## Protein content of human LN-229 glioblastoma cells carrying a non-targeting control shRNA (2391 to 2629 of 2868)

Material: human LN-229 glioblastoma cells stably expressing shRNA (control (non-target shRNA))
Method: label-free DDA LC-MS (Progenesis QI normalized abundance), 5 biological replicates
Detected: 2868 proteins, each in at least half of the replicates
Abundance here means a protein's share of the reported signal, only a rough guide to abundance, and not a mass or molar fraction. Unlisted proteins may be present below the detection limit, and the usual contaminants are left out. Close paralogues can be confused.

{"rank": 2391, "gene": "MEPCE", "protein_name": "7SK snRNA methylphosphate capping enzyme", "abundance (ppm)": 9.8}
{"rank": 2392, "gene": "IGBP1", "protein_name": "Immunoglobulin-binding protein 1", "abundance (ppm)": 9.8}
{"rank": 2393, "gene": "WDR26", "protein_name": "WD repeat-containing protein 26", "abundance (ppm)": 9.8}
{"rank": 2394, "gene": "ORC5", "protein_name": "Origin recognition complex subunit 5", "abundance (ppm)": 9.8}
{"rank": 2395, "gene": "PRPF38B", "protein_name": "Pre-mRNA-splicing factor 38B", "abundance (ppm)": 9.8}
{"rank": 2396, "gene": "MRPL48", "protein_name": "Large ribosomal subunit protein mL48", "abundance (ppm)": 9.8}
{"rank": 2397, "gene": "LEMD2", "protein_name": "LEM domain-containing protein 2", "abundance (ppm)": 9.8}
{"rank": 2398, "gene": "ELP3", "protein_name": "Elongator complex protein 3", "abundance (ppm)": 9.8}
{"rank": 2399, "gene": "PDCD11", "protein_name": "Protein RRP5 homolog", "abundance (ppm)": 9.8}
{"rank": 2400, "gene": "PLAT", "protein_name": "Tissue-type plasminogen activator", "abundance (ppm)": 9.8}
{"rank": 2401, "gene": "NAPG", "protein_name": "Gamma-soluble NSF attachment protein", "abundance (ppm)": 9.8}
{"rank": 2402, "gene": "PPP1R9B", "protein_name": "Neurabin-2", "abundance (ppm)": 9.7}
{"rank": 2403, "gene": "CMSS1", "protein_name": "Protein CMSS1", "abundance (ppm)": 9.7}
{"rank": 2404, "gene": "IMP4", "protein_name": "U3 small nucleolar ribonucleoprotein protein IMP4", "abundance (ppm)": 9.7}
{"rank": 2405, "gene": "DDX50", "protein_name": "ATP-dependent RNA helicase DDX50", "abundance (ppm)": 9.7}
{"rank": 2406, "gene": "ORC4", "protein_name": "Origin recognition complex subunit 4", "abundance (ppm)": 9.7}
{"rank": 2407, "gene": "AARS2", "protein_name": "Alanine--tRNA ligase, mitochondrial", "abundance (ppm)": 9.6}
{"rank": 2408, "gene": "DDX51", "protein_name": "ATP-dependent RNA helicase DDX51", "abundance (ppm)": 9.6}
{"rank": 2409, "gene": "MARCHF5", "protein_name": "E3 ubiquitin-protein ligase MARCHF5", "abundance (ppm)": 9.6}
{"rank": 2410, "gene": "VPS18", "protein_name": "Vacuolar protein sorting-associated protein 18 homolog", "abundance (ppm)": 9.6}
{"rank": 2411, "gene": "MYO1E", "protein_name": "Unconventional myosin-Ie", "abundance (ppm)": 9.6}
{"rank": 2412, "gene": "MCTS1", "protein_name": "Malignant T-cell-amplified sequence 1", "abundance (ppm)": 9.6}
{"rank": 2413, "gene": "CMTR1", "protein_name": "Cap-specific mRNA (nucleoside-2'-O-)-methyltransferase 1", "abundance (ppm)": 9.6}
{"rank": 2414, "gene": "FNDC3B", "protein_name": "Fibronectin type III domain-containing protein 3B", "abundance (ppm)": 9.5}
{"rank": 2415, "gene": "CCNH", "protein_name": "Cyclin-H", "abundance (ppm)": 9.5}
{"rank": 2416, "gene": "MRE11", "protein_name": "Double-strand break repair protein MRE11", "abundance (ppm)": 9.4}
{"rank": 2417, "gene": "SURF6", "protein_name": "Surfeit locus protein 6", "abundance (ppm)": 9.4}
{"rank": 2418, "gene": "SP100", "protein_name": "Nuclear autoantigen Sp-100", "abundance (ppm)": 9.4}
{"rank": 2419, "gene": "GABPA", "protein_name": "GA-binding protein alpha chain", "abundance (ppm)": 9.4}
{"rank": 2420, "gene": "NT5DC1", "protein_name": "5'-nucleotidase domain-containing protein 1", "abundance (ppm)": 9.4}
{"rank": 2421, "gene": "DNAJC13", "protein_name": "DnaJ homolog subfamily C member 13", "abundance (ppm)": 9.4}
{"rank": 2422, "gene": "WNK1", "protein_name": "Serine/threonine-protein kinase WNK1", "abundance (ppm)": 9.3}
{"rank": 2423, "gene": "ARFGAP3/ARFGAP2", "protein_name": "ADP-ribosylation factor GTPase-activating protein 3", "abundance (ppm)": 9.3}
{"rank": 2424, "gene": "MALT1", "protein_name": "Mucosa-associated lymphoid tissue lymphoma translocation protein 1", "abundance (ppm)": 9.3}
{"rank": 2425, "gene": "ANAPC1", "protein_name": "Anaphase-promoting complex subunit 1", "abundance (ppm)": 9.3}
{"rank": 2426, "gene": "GMDS", "protein_name": "GDP-mannose 4,6 dehydratase", "abundance (ppm)": 9.2}
{"rank": 2427, "gene": "UAP1L1", "protein_name": "UDP-N-acetylhexosamine pyrophosphorylase-like protein 1", "abundance (ppm)": 9.2}
{"rank": 2428, "gene": "RAD50", "protein_name": "DNA repair protein RAD50", "abundance (ppm)": 9.2}
{"rank": 2429, "gene": "HSPA13", "protein_name": "Heat shock 70 kDa protein 13", "abundance (ppm)": 9.2}
{"rank": 2430, "gene": "MRPS9", "protein_name": "Small ribosomal subunit protein uS9m", "abundance (ppm)": 9.2}
{"rank": 2431, "gene": "DCTN4", "protein_name": "Dynactin subunit 4", "abundance (ppm)": 9.2}
{"rank": 2432, "gene": "FKBP8", "protein_name": "Peptidyl-prolyl cis-trans isomerase FKBP8", "abundance (ppm)": 9.2}
{"rank": 2433, "gene": "GTF2H2", "protein_name": "General transcription factor IIH subunit 2", "abundance (ppm)": 9.2}
{"rank": 2434, "gene": "MGLL", "protein_name": "Monoglyceride lipase", "abundance (ppm)": 9.1}
{"rank": 2435, "gene": "ACSL4", "protein_name": "Long-chain-fatty-acid--CoA ligase 4", "abundance (ppm)": 9.1}
{"rank": 2436, "gene": "STOM", "protein_name": "Stomatin", "abundance (ppm)": 9.1}
{"rank": 2437, "gene": "CLIP1", "protein_name": "CAP-Gly domain-containing linker protein 1", "abundance (ppm)": 9.1}
{"rank": 2438, "gene": "MRPS10", "protein_name": "Small ribosomal subunit protein uS10m", "abundance (ppm)": 9}
{"rank": 2439, "gene": "ZCCHC8", "protein_name": "Zinc finger CCHC domain-containing protein 8", "abundance (ppm)": 9}
{"rank": 2440, "gene": "TEX10", "protein_name": "Testis-expressed protein 10", "abundance (ppm)": 9}
{"rank": 2441, "gene": "ERGIC2", "protein_name": "Endoplasmic reticulum-Golgi intermediate compartment protein 2", "abundance (ppm)": 9}
{"rank": 2442, "gene": "STX12", "protein_name": "Syntaxin-12", "abundance (ppm)": 9}
{"rank": 2443, "gene": "EHBP1L1/EHBP1", "protein_name": "EH domain-binding protein 1-like protein 1", "abundance (ppm)": 9}
{"rank": 2444, "gene": "NEU1", "protein_name": "Sialidase-1", "abundance (ppm)": 9}
{"rank": 2445, "gene": "DIMT1", "protein_name": "Dimethyladenosine transferase", "abundance (ppm)": 9}
{"rank": 2446, "gene": "ACOT8", "protein_name": "Acyl-coenzyme A thioesterase 8", "abundance (ppm)": 8.9}
{"rank": 2447, "gene": "HSP90AA4P", "protein_name": "Putative heat shock protein HSP 90-alpha A4", "abundance (ppm)": 8.9}
{"rank": 2448, "gene": "EGFR", "protein_name": "Epidermal growth factor receptor", "abundance (ppm)": 8.9}
{"rank": 2449, "gene": "GNS", "protein_name": "N-acetylglucosamine-6-sulfatase", "abundance (ppm)": 8.9}
{"rank": 2450, "gene": "BCAT1", "protein_name": "Branched-chain-amino-acid aminotransferase, cytosolic", "abundance (ppm)": 8.8}
{"rank": 2451, "gene": "GOLGA2", "protein_name": "Golgin subfamily A member 2", "abundance (ppm)": 8.8}
{"rank": 2452, "gene": "MPHOSPH10", "protein_name": "U3 small nucleolar ribonucleoprotein protein MPP10", "abundance (ppm)": 8.8}
{"rank": 2453, "gene": "PTBP2", "protein_name": "Polypyrimidine tract-binding protein 2", "abundance (ppm)": 8.8}
{"rank": 2454, "gene": "STRA6", "protein_name": "Receptor for retinol uptake STRA6", "abundance (ppm)": 8.8}
{"rank": 2455, "gene": "RIOK1", "protein_name": "Serine/threonine-protein kinase RIO1", "abundance (ppm)": 8.7}
{"rank": 2456, "gene": "STXBP3", "protein_name": "Syntaxin-binding protein 3", "abundance (ppm)": 8.7}
{"rank": 2457, "gene": "AAMP", "protein_name": "Angio-associated migratory cell protein", "abundance (ppm)": 8.7}
{"rank": 2458, "gene": "NFYC", "protein_name": "Nuclear transcription factor Y subunit gamma", "abundance (ppm)": 8.7}
{"rank": 2459, "gene": "GOLGA3", "protein_name": "Golgin subfamily A member 3", "abundance (ppm)": 8.7}
{"rank": 2460, "gene": "BAG5", "protein_name": "BAG family molecular chaperone regulator 5", "abundance (ppm)": 8.7}
{"rank": 2461, "gene": "UBQLN4", "protein_name": "Ubiquilin-4", "abundance (ppm)": 8.7}
{"rank": 2462, "gene": "ERCC6L", "protein_name": "DNA excision repair protein ERCC-6-like", "abundance (ppm)": 8.7}
{"rank": 2463, "gene": "LGALS8", "protein_name": "Galectin-8", "abundance (ppm)": 8.7}
{"rank": 2464, "gene": "FBXO7", "protein_name": "F-box only protein 7", "abundance (ppm)": 8.6}
{"rank": 2465, "gene": "INTS14", "protein_name": "Integrator complex subunit 14", "abundance (ppm)": 8.6}
{"rank": 2466, "gene": "SNX17", "protein_name": "Sorting nexin-17", "abundance (ppm)": 8.5}
{"rank": 2467, "gene": "ACOT9", "protein_name": "Acyl-coenzyme A thioesterase 9, mitochondrial", "abundance (ppm)": 8.5}
{"rank": 2468, "gene": "DERA", "protein_name": "Deoxyribose-phosphate aldolase", "abundance (ppm)": 8.5}
{"rank": 2469, "gene": "ESF1", "protein_name": "ESF1 homolog", "abundance (ppm)": 8.5}
{"rank": 2470, "gene": "ANKLE2", "protein_name": "Ankyrin repeat and LEM domain-containing protein 2", "abundance (ppm)": 8.5}
{"rank": 2471, "gene": "PPP1R10", "protein_name": "Serine/threonine-protein phosphatase 1 regulatory subunit 10", "abundance (ppm)": 8.5}
{"rank": 2472, "gene": "CDC16", "protein_name": "Cell division cycle protein 16 homolog", "abundance (ppm)": 8.5}
{"rank": 2473, "gene": "POLR1G", "protein_name": "DNA-directed RNA polymerase I subunit RPA34", "abundance (ppm)": 8.4}
{"rank": 2474, "gene": "LIG1", "protein_name": "DNA ligase 1", "abundance (ppm)": 8.4}
{"rank": 2475, "gene": "BABAM2", "protein_name": "BRISC and BRCA1-A complex member 2", "abundance (ppm)": 8.4}
{"rank": 2476, "gene": "LDLR", "protein_name": "Low-density lipoprotein receptor", "abundance (ppm)": 8.4}
{"rank": 2477, "gene": "ASAH1", "protein_name": "Acid ceramidase", "abundance (ppm)": 8.4}
{"rank": 2478, "gene": "ACSS2", "protein_name": "Acetyl-coenzyme A synthetase, cytoplasmic", "abundance (ppm)": 8.4}
{"rank": 2479, "gene": "RHOT1", "protein_name": "Mitochondrial Rho GTPase 1", "abundance (ppm)": 8.4}
{"rank": 2480, "gene": "RAB8B", "protein_name": "Ras-related protein Rab-8B", "abundance (ppm)": 8.3}
{"rank": 2481, "gene": "TEX264", "protein_name": "Testis-expressed protein 264", "abundance (ppm)": 8.3}
{"rank": 2482, "gene": "GNAQ", "protein_name": "Guanine nucleotide-binding protein G(q) subunit alpha", "abundance (ppm)": 8.2}
{"rank": 2483, "gene": "SLC7A1", "protein_name": "High affinity cationic amino acid transporter 1", "abundance (ppm)": 8.2}
{"rank": 2484, "gene": "VAMP3", "protein_name": "Vesicle-associated membrane protein 3", "abundance (ppm)": 8.2}
{"rank": 2485, "gene": "MOV10", "protein_name": "Helicase MOV-10", "abundance (ppm)": 8.2}
{"rank": 2486, "gene": "ABCB6", "protein_name": "ATP-binding cassette sub-family B member 6", "abundance (ppm)": 8.2}
{"rank": 2487, "gene": "RIN1", "protein_name": "Ras and Rab interactor 1", "abundance (ppm)": 8.2}
{"rank": 2488, "gene": "PPP2R5D", "protein_name": "Serine/threonine-protein phosphatase 2A 56 kDa regulatory subunit delta isoform", "abundance (ppm)": 8.2}
{"rank": 2489, "gene": "SNX6", "protein_name": "Sorting nexin-6", "abundance (ppm)": 8.2}
{"rank": 2490, "gene": "TRMT6", "protein_name": "tRNA (adenine(58)-N(1))-methyltransferase non-catalytic subunit TRM6", "abundance (ppm)": 8.2}
{"rank": 2491, "gene": "TRMT1", "protein_name": "tRNA (guanine(26)-N(2))-dimethyltransferase", "abundance (ppm)": 8.1}
{"rank": 2492, "gene": "DCTN3", "protein_name": "Dynactin subunit 3", "abundance (ppm)": 8.1}
{"rank": 2493, "gene": "RING1", "protein_name": "E3 ubiquitin-protein ligase RING1", "abundance (ppm)": 8.1}
{"rank": 2494, "gene": "HSDL1", "protein_name": "Inactive hydroxysteroid dehydrogenase-like protein 1", "abundance (ppm)": 8.1}
{"rank": 2495, "gene": "EPS15", "protein_name": "Epidermal growth factor receptor substrate 15", "abundance (ppm)": 8.1}
{"rank": 2496, "gene": "THOC3", "protein_name": "THO complex subunit 3", "abundance (ppm)": 8.1}
{"rank": 2497, "gene": "MDN1", "protein_name": "Midasin", "abundance (ppm)": 8.1}
{"rank": 2498, "gene": "INTS1", "protein_name": "Integrator complex subunit 1", "abundance (ppm)": 8.1}
{"rank": 2499, "gene": "SH3BP1", "protein_name": "SH3 domain-binding protein 1", "abundance (ppm)": 8.1}
{"rank": 2500, "gene": "PHF5A", "protein_name": "PHD finger-like domain-containing protein 5A", "abundance (ppm)": 8.1}
{"rank": 2501, "gene": "PEX11B", "protein_name": "Peroxisomal membrane protein 11B", "abundance (ppm)": 8}
{"rank": 2502, "gene": "PPIL2", "protein_name": "RING-type E3 ubiquitin-protein ligase PPIL2", "abundance (ppm)": 8}
{"rank": 2503, "gene": "IMP3", "protein_name": "U3 small nucleolar ribonucleoprotein protein IMP3", "abundance (ppm)": 8}
{"rank": 2504, "gene": "RPL7L1", "protein_name": "Ribosomal protein uL30-like", "abundance (ppm)": 8}
{"rank": 2505, "gene": "MAGEA1", "protein_name": "Melanoma-associated antigen 1", "abundance (ppm)": 8}
{"rank": 2506, "gene": "AATF", "protein_name": "Protein AATF", "abundance (ppm)": 8}
{"rank": 2507, "gene": "EXOC1", "protein_name": "Exocyst complex component 1", "abundance (ppm)": 8}
{"rank": 2508, "gene": "SLC4A2/ARHGDIG", "protein_name": "Anion exchange protein 2", "abundance (ppm)": 8}
{"rank": 2509, "gene": "NECAP2", "protein_name": "Adaptin ear-binding coat-associated protein 2", "abundance (ppm)": 7.9}
{"rank": 2510, "gene": "UBE3A", "protein_name": "Ubiquitin-protein ligase E3A", "abundance (ppm)": 7.9}
{"rank": 2511, "gene": "SLC29A1", "protein_name": "Equilibrative nucleoside transporter 1", "abundance (ppm)": 7.9}
{"rank": 2512, "gene": "CHAF1A", "protein_name": "Chromatin assembly factor 1 subunit A", "abundance (ppm)": 7.9}
{"rank": 2513, "gene": "POLR1B", "protein_name": "DNA-directed RNA polymerase I subunit RPA2", "abundance (ppm)": 7.8}
{"rank": 2514, "gene": "UTP6", "protein_name": "U3 small nucleolar RNA-associated protein 6 homolog", "abundance (ppm)": 7.7}
{"rank": 2515, "gene": "RAI14", "protein_name": "Ankycorbin", "abundance (ppm)": 7.7}
{"rank": 2516, "gene": "SRC", "protein_name": "Proto-oncogene tyrosine-protein kinase Src", "abundance (ppm)": 7.7}
{"rank": 2517, "gene": "NOP14", "protein_name": "Nucleolar protein 14", "abundance (ppm)": 7.6}
{"rank": 2518, "gene": "HPF1", "protein_name": "Histone PARylation factor 1", "abundance (ppm)": 7.6}
{"rank": 2519, "gene": "GCDH", "protein_name": "Glutaryl-CoA dehydrogenase, mitochondrial", "abundance (ppm)": 7.6}
{"rank": 2520, "gene": "HELLS", "protein_name": "Lymphoid-specific helicase", "abundance (ppm)": 7.6}
{"rank": 2521, "gene": "UCHL3", "protein_name": "Ubiquitin carboxyl-terminal hydrolase isozyme L3", "abundance (ppm)": 7.6}
{"rank": 2522, "gene": "HLA-B", "protein_name": "HLA class I histocompatibility antigen, B alpha chain", "abundance (ppm)": 7.6}
{"rank": 2523, "gene": "SMARCA1", "protein_name": "SWI/SNF-related matrix-associated actin-dependent regulator of chromatin subfamily A member 1", "abundance (ppm)": 7.5}
{"rank": 2524, "gene": "PIN1", "protein_name": "Peptidyl-prolyl cis-trans isomerase NIMA-interacting 1", "abundance (ppm)": 7.5}
{"rank": 2525, "gene": "MBD3", "protein_name": "Methyl-CpG-binding domain protein 3", "abundance (ppm)": 7.5}
{"rank": 2526, "gene": "ATP2B1", "protein_name": "Plasma membrane calcium-transporting ATPase 1", "abundance (ppm)": 7.5}
{"rank": 2527, "gene": "BCAS2", "protein_name": "Pre-mRNA-splicing factor SPF27", "abundance (ppm)": 7.5}
{"rank": 2528, "gene": "CLPTM1L", "protein_name": "Lipid scramblase CLPTM1L", "abundance (ppm)": 7.4}
{"rank": 2529, "gene": "MAK16", "protein_name": "Protein MAK16 homolog", "abundance (ppm)": 7.4}
{"rank": 2530, "gene": "RELCH", "protein_name": "RAB11-binding protein RELCH", "abundance (ppm)": 7.4}
{"rank": 2531, "gene": "MOCS3", "protein_name": "Adenylyltransferase and sulfurtransferase MOCS3", "abundance (ppm)": 7.4}
{"rank": 2532, "gene": "TOR1A", "protein_name": "Torsin-1A", "abundance (ppm)": 7.3}
{"rank": 2533, "gene": "BCAR1", "protein_name": "Breast cancer anti-estrogen resistance protein 1", "abundance (ppm)": 7.3}
{"rank": 2534, "gene": "RFTN1", "protein_name": "Raftlin", "abundance (ppm)": 7.3}
{"rank": 2535, "gene": "YTHDC1", "protein_name": "YTH domain-containing protein 1", "abundance (ppm)": 7.3}
{"rank": 2536, "gene": "PRKRA", "protein_name": "Interferon-inducible double-stranded RNA-dependent protein kinase activator A", "abundance (ppm)": 7.3}
{"rank": 2537, "gene": "NOP9", "protein_name": "Nucleolar protein 9", "abundance (ppm)": 7.3}
{"rank": 2538, "gene": "SCAF11", "protein_name": "Protein SCAF11", "abundance (ppm)": 7.3}
{"rank": 2539, "gene": "COPS7B", "protein_name": "COP9 signalosome complex subunit 7b", "abundance (ppm)": 7.2}
{"rank": 2540, "gene": "THYN1", "protein_name": "Thymocyte nuclear protein 1", "abundance (ppm)": 7.2}
{"rank": 2541, "gene": "DCP1A", "protein_name": "mRNA-decapping enzyme 1A", "abundance (ppm)": 7.2}
{"rank": 2542, "gene": "WDR55", "protein_name": "WD repeat-containing protein 55", "abundance (ppm)": 7.2}
{"rank": 2543, "gene": "SYAP1", "protein_name": "Synapse-associated protein 1", "abundance (ppm)": 7.1}
{"rank": 2544, "gene": "CLASP2", "protein_name": "CLIP-associating protein 2", "abundance (ppm)": 7.1}
{"rank": 2545, "gene": "HSPA14", "protein_name": "Heat shock 70 kDa protein 14", "abundance (ppm)": 7.1}
{"rank": 2546, "gene": "WDR70", "protein_name": "WD repeat-containing protein 70", "abundance (ppm)": 7.1}
{"rank": 2547, "gene": "RPP40", "protein_name": "Ribonuclease P protein subunit p40", "abundance (ppm)": 7}
{"rank": 2548, "gene": "NAA25", "protein_name": "N-alpha-acetyltransferase 25, NatB auxiliary subunit", "abundance (ppm)": 7}
{"rank": 2549, "gene": "PRKCI", "protein_name": "Protein kinase C iota type", "abundance (ppm)": 7}
{"rank": 2550, "gene": "AKAP1", "protein_name": "A-kinase anchor protein 1, mitochondrial", "abundance (ppm)": 7}
{"rank": 2551, "gene": "MYO18A", "protein_name": "Unconventional myosin-XVIIIa", "abundance (ppm)": 7}
{"rank": 2552, "gene": "VPS25", "protein_name": "Vacuolar protein-sorting-associated protein 25", "abundance (ppm)": 7}
{"rank": 2553, "gene": "TP53RK", "protein_name": "EKC/KEOPS complex subunit TP53RK", "abundance (ppm)": 7}
{"rank": 2554, "gene": "CDIPT", "protein_name": "CDP-diacylglycerol--inositol 3-phosphatidyltransferase", "abundance (ppm)": 7}
{"rank": 2555, "gene": "PRORP", "protein_name": "Mitochondrial ribonuclease P catalytic subunit", "abundance (ppm)": 6.9}
{"rank": 2556, "gene": "AAK1", "protein_name": "AP2-associated protein kinase 1", "abundance (ppm)": 6.9}
{"rank": 2557, "gene": "PREB", "protein_name": "Guanine nucleotide-exchange factor SEC12", "abundance (ppm)": 6.9}
{"rank": 2558, "gene": "PPAN", "protein_name": "Suppressor of SWI4 1 homolog", "abundance (ppm)": 6.9}
{"rank": 2559, "gene": "UNC119B", "protein_name": "Protein unc-119 homolog B", "abundance (ppm)": 6.9}
{"rank": 2560, "gene": "RPAP1", "protein_name": "RNA polymerase II-associated protein 1", "abundance (ppm)": 6.9}
{"rank": 2561, "gene": "SPTLC1", "protein_name": "Serine palmitoyltransferase 1", "abundance (ppm)": 6.9}
{"rank": 2562, "gene": "USP4", "protein_name": "Ubiquitin carboxyl-terminal hydrolase 4", "abundance (ppm)": 6.8}
{"rank": 2563, "gene": "EXOC5", "protein_name": "Exocyst complex component 5", "abundance (ppm)": 6.8}
{"rank": 2564, "gene": "SPC24", "protein_name": "Kinetochore protein Spc24", "abundance (ppm)": 6.8}
{"rank": 2565, "gene": "FAH", "protein_name": "Fumarylacetoacetase", "abundance (ppm)": 6.8}
{"rank": 2566, "gene": "PIP4K2B/PIP4K2A", "protein_name": "Phosphatidylinositol 5-phosphate 4-kinase type-2 beta", "abundance (ppm)": 6.7}
{"rank": 2567, "gene": "TXLNG", "protein_name": "Gamma-taxilin", "abundance (ppm)": 6.7}
{"rank": 2568, "gene": "MIA3", "protein_name": "Transport and Golgi organization protein 1 homolog", "abundance (ppm)": 6.7}
{"rank": 2569, "gene": "PPOX", "protein_name": "Protoporphyrinogen oxidase", "abundance (ppm)": 6.7}
{"rank": 2570, "gene": "SDHD", "protein_name": "Succinate dehydrogenase [ubiquinone] cytochrome b small subunit, mitochondrial", "abundance (ppm)": 6.7}
{"rank": 2571, "gene": "DDX24", "protein_name": "ATP-dependent RNA helicase DDX24", "abundance (ppm)": 6.6}
{"rank": 2572, "gene": "RABGGTA", "protein_name": "Geranylgeranyl transferase type-2 subunit alpha", "abundance (ppm)": 6.6}
{"rank": 2573, "gene": "LAMA4", "protein_name": "Laminin subunit alpha-4", "abundance (ppm)": 6.6}
{"rank": 2574, "gene": "PTCD1", "protein_name": "Pentatricopeptide repeat-containing protein 1, mitochondrial", "abundance (ppm)": 6.6}
{"rank": 2575, "gene": "CHMP3", "protein_name": "Charged multivesicular body protein 3", "abundance (ppm)": 6.6}
{"rank": 2576, "gene": "NARS2", "protein_name": "Asparaginyl-tRNA synthetase", "abundance (ppm)": 6.5}
{"rank": 2577, "gene": "RPTOR", "protein_name": "Regulatory-associated protein of mTOR", "abundance (ppm)": 6.5}
{"rank": 2578, "gene": "CBL", "protein_name": "E3 ubiquitin-protein ligase CBL", "abundance (ppm)": 6.5}
{"rank": 2579, "gene": "SPOUT1", "protein_name": "28S rRNA (uridine-N(3))-methyltransferase", "abundance (ppm)": 6.5}
{"rank": 2580, "gene": "PLCB3", "protein_name": "1-phosphatidylinositol 4,5-bisphosphate phosphodiesterase beta-3", "abundance (ppm)": 6.5}
{"rank": 2581, "gene": "AK4", "protein_name": "Adenylate kinase 4, mitochondrial", "abundance (ppm)": 6.5}
{"rank": 2582, "gene": "INTS5", "protein_name": "Integrator complex subunit 5", "abundance (ppm)": 6.5}
{"rank": 2583, "gene": "ZC3H18", "protein_name": "Zinc finger CCCH domain-containing protein 18", "abundance (ppm)": 6.5}
{"rank": 2584, "gene": "PPP1R18", "protein_name": "Phostensin", "abundance (ppm)": 6.5}
{"rank": 2585, "gene": "FAM114A1", "protein_name": "Protein NOXP20", "abundance (ppm)": 6.5}
{"rank": 2586, "gene": "INTS11", "protein_name": "Integrator complex subunit 11", "abundance (ppm)": 6.4}
{"rank": 2587, "gene": "FRYL", "protein_name": "Protein furry homolog-like", "abundance (ppm)": 6.4}
{"rank": 2588, "gene": "CDK12", "protein_name": "Cyclin-dependent kinase 12", "abundance (ppm)": 6.4}
{"rank": 2589, "gene": "ARAF", "protein_name": "Serine/threonine-protein kinase A-Raf", "abundance (ppm)": 6.4}
{"rank": 2590, "gene": "ARFIP2", "protein_name": "Arfaptin-2", "abundance (ppm)": 6.4}
{"rank": 2591, "gene": "TPBG", "protein_name": "Trophoblast glycoprotein", "abundance (ppm)": 6.4}
{"rank": 2592, "gene": "CDC123", "protein_name": "Translation initiation factor eIF2 assembly protein", "abundance (ppm)": 6.3}
{"rank": 2593, "gene": "CERT1", "protein_name": "Ceramide transfer protein", "abundance (ppm)": 6.3}
{"rank": 2594, "gene": "GPD1L", "protein_name": "Glycerol-3-phosphate dehydrogenase 1-like protein", "abundance (ppm)": 6.3}
{"rank": 2595, "gene": "MRPL28", "protein_name": "Large ribosomal subunit protein bL28m", "abundance (ppm)": 6.3}
{"rank": 2596, "gene": "ITGA4", "protein_name": "Integrin alpha-4", "abundance (ppm)": 6.3}
{"rank": 2597, "gene": "RAPH1", "protein_name": "Ras-associated and pleckstrin homology domains-containing protein 1", "abundance (ppm)": 6.2}
{"rank": 2598, "gene": "CHMP7", "protein_name": "Charged multivesicular body protein 7", "abundance (ppm)": 6.2}
{"rank": 2599, "gene": "HDHD2", "protein_name": "Haloacid dehalogenase-like hydrolase domain-containing protein 2", "abundance (ppm)": 6.2}
{"rank": 2600, "gene": "INTS4", "protein_name": "Integrator complex subunit 4", "abundance (ppm)": 6.2}
{"rank": 2601, "gene": "UBR1", "protein_name": "E3 ubiquitin-protein ligase UBR1", "abundance (ppm)": 6.2}
{"rank": 2602, "gene": "PTDSS1", "protein_name": "Phosphatidylserine synthase 1", "abundance (ppm)": 6.2}
{"rank": 2603, "gene": "RAB5B", "protein_name": "Ras-related protein Rab-5B", "abundance (ppm)": 6.1}
{"rank": 2604, "gene": "MMTAG2", "protein_name": "Multiple myeloma tumor-associated protein 2", "abundance (ppm)": 6.1}
{"rank": 2605, "gene": "KIF20A", "protein_name": "Kinesin-like protein KIF20A", "abundance (ppm)": 6}
{"rank": 2606, "gene": "TFAP2A", "protein_name": "Transcription factor AP-2-alpha", "abundance (ppm)": 6}
{"rank": 2607, "gene": "ADPRS", "protein_name": "ADP-ribosylhydrolase ARH3", "abundance (ppm)": 6}
{"rank": 2608, "gene": "BID", "protein_name": "BH3-interacting domain death agonist", "abundance (ppm)": 6}
{"rank": 2609, "gene": "CNTNAP1", "protein_name": "Contactin-associated protein 1", "abundance (ppm)": 6}
{"rank": 2610, "gene": "PPA2", "protein_name": "Inorganic pyrophosphatase 2, mitochondrial", "abundance (ppm)": 6}
{"rank": 2611, "gene": "DHTKD1", "protein_name": "2-oxoadipate dehydrogenase complex component E1", "abundance (ppm)": 6}
{"rank": 2612, "gene": "HMOX2", "protein_name": "Heme oxygenase 2", "abundance (ppm)": 5.9}
{"rank": 2613, "gene": "TAOK1/TAOK3", "protein_name": "Serine/threonine-protein kinase TAO1", "abundance (ppm)": 5.9}
{"rank": 2614, "gene": "TRRAP", "protein_name": "Transformation/transcription domain-associated protein", "abundance (ppm)": 5.9}
{"rank": 2615, "gene": "TTI2", "protein_name": "TELO2-interacting protein 2", "abundance (ppm)": 5.9}
{"rank": 2616, "gene": "CCDC12", "protein_name": "Coiled-coil domain-containing protein 12", "abundance (ppm)": 5.9}
{"rank": 2617, "gene": "PRIM1", "protein_name": "DNA primase small subunit", "abundance (ppm)": 5.9}
{"rank": 2618, "gene": "ATG9A", "protein_name": "Autophagy-related protein 9A", "abundance (ppm)": 5.9}
{"rank": 2619, "gene": "ANAPC5", "protein_name": "Anaphase-promoting complex subunit 5", "abundance (ppm)": 5.9}
{"rank": 2620, "gene": "PIGS", "protein_name": "GPI-anchor transamidase component PIGS", "abundance (ppm)": 5.8}
{"rank": 2621, "gene": "NUDCD2", "protein_name": "NudC domain-containing protein 2", "abundance (ppm)": 5.8}
{"rank": 2622, "gene": "DOK1", "protein_name": "Docking protein 1", "abundance (ppm)": 5.8}
{"rank": 2623, "gene": "DHX29", "protein_name": "ATP-dependent RNA helicase DHX29", "abundance (ppm)": 5.8}
{"rank": 2624, "gene": "PLXNB2", "protein_name": "Plexin-B2", "abundance (ppm)": 5.8}
{"rank": 2625, "gene": "TRIM24", "protein_name": "Transcription intermediary factor 1-alpha", "abundance (ppm)": 5.7}
{"rank": 2626, "gene": "TMEM87A", "protein_name": "Transmembrane protein 87A", "abundance (ppm)": 5.7}
{"rank": 2627, "gene": "PPFIA1", "protein_name": "Liprin-alpha-1", "abundance (ppm)": 5.7}
{"rank": 2628, "gene": "GOLGA4", "protein_name": "Golgin subfamily A member 4", "abundance (ppm)": 5.7}
{"rank": 2629, "gene": "IFI35", "protein_name": "Interferon-induced 35 kDa protein", "abundance (ppm)": 5.7}